Title: TG 18:2_22:6_22:6

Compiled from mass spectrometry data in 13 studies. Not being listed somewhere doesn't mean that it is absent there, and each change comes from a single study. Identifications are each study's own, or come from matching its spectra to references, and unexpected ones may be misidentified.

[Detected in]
- liver (Mus musculus)  4 studies
- ear skin (Mus musculus)  2 studies
- blood serum (Mus musculus)  2 studies
- skeletal muscle (Danio rerio)  1 study
- adrenal gland (Mus musculus)  1 study
- brown adipose tissue (Mus musculus)  1 study
- kidney (Mus musculus)  1 study
- skeletal muscle (Mus musculus)  1 study
- small intestine (Mus musculus)  1 study
- testis (Mus musculus)  1 study
- white adipose tissue (Mus musculus)  1 study
- retina (Mus musculus)  1 study
- adipose tissue (Mus musculus)  1 study
- heart (Mus musculus)  1 study
- liver tumor (Mus musculus)  1 study
- mPDAC1 cells (Mus musculus)  1 study
- pancreatic cancer cells (Mus musculus)  1 study

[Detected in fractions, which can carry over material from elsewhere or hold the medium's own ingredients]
- heart, mitochondria (Mus musculus)  1 study

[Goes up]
- LPS (5 h) vs vehicle [liver of pregnant mice at gestational day 17]: 1.8× (n=7)
- alpha-eleostearic acid (50 uM, 24 h) vs vehicle, in RPMI [mouse pancreatic ductal adenocarcinoma mPDAC1 cells cultured in RPMI]: 3.2× (n=3)
- alpha-eleostearic acid (50 uM, 24 h) vs vehicle, in TIFM [mouse pancreatic ductal adenocarcinoma mPDAC1 cells cultured in tumor interstitial fluid medium (TIFM)]: 4.4× (n=3)
- alpha-eleostearic acid (50 uM, 24 h) vs vehicle, in TIFM plus arginine [mouse pancreatic ductal adenocarcinoma mPDAC1 cells cultured in TIFM supplemented with arginine (1.149 mM)]: 4.9× (n=3)
- tung oil-BSA vs fatty acid-free BSA, cells in RPMI [mouse mPDAC1 pancreatic cancer cells cultured in RPMI]: 7.4× (n=3)

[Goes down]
- deoxycholic acid in drinking water vs plain water, both on chow diet [serum of adult male C57BL/6 mice]: 2.9× (n=11)
- Fads2 knockout vs wild type [brown adipose tissue of 8-10 week old male C57BL/6J mice]: 4.6× (n=3)
- Fads2 knockout vs wild type [ear skin of 8-10 week old male C57BL/6J mice]: 4.3× (n=3)
- Spade vs wild type at 8 weeks [ear skin of mice at 8 weeks of age]: 2.4× (n=4)
- Spade vs wild type at 10 weeks [ear skin of mice at 10 weeks of age]: 3.2× (n=3)
- Fads2 knockout vs wild type [liver of 8-10 week old male C57BL/6J mice]: 10× (n=3)
- lipid-depleted vs lipid-replete serum, in RPMI [KrasG12D; Trp53-null mouse pancreatic ductal adenocarcinoma cells (mPDAC1) cultured in RPMI-1640]: 6.2× (n=3)
- lipid-depleted vs lipid-replete serum, in TIFM + arginine [KrasG12D; Trp53-null mouse pancreatic ductal adenocarcinoma cells (mPDAC1) cultured in TIFM supplemented with 1.149 mM arginine]: 73× (n=3)
- Fads2 knockout vs wild type [skeletal muscle of 8-10 week old male C57BL/6J mice]: 2.9× (n=3)